yvcA – Putative lipoprotein YvcA, Bacillus subtilis

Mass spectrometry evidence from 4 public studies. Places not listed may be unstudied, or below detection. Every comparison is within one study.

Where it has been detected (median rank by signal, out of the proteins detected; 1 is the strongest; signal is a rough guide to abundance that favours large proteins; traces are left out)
- cultured cells [rank 680 of 1700 (2 studies, 420 to 940)]
- pellicle biofilm [rank 860 of 2500 (1 study)]
- spores and germinating cells [rank 700 of 1500 (1 study)]

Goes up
- 60 min at 54 °C vs before heat shock, wild type [Bacillus subtilis cultures grown in LB medium at 37 °C]: 2.1× (n=3)